YjeF N-terminal domain-containing protein 3 (YJEFN3) in Homo sapiens [A6XGL0]

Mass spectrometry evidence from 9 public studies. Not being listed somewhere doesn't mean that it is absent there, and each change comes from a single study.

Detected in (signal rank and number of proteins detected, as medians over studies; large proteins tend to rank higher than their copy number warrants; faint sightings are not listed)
• dentate gyrus	rank 1400 of 4900 (1 study)
• CA1 region of hippocampus	rank 2300 of 5300 (1 study)
• cerebral cortex	rank 2500 of 5500 (1 study)
• temporal cortex	rank 2400 of 4800 (2 studies, 2000 to 2800)
• hippocampus	rank 2600 of 4700 (2 studies, 2600 to 2700)
• sperm	rank 3200 of 6800 (2 studies, 2500 to 3900)
• frontal cortex	rank 2300 of 3300 (1 study)
• prefrontal cortex	rank 5000 of 8500 (1 study)

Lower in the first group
• laser-microdissected grey matter of temporal cortex from human post-mortem brain | semantic dementia vs non-demented controls | 1.9× (n=22)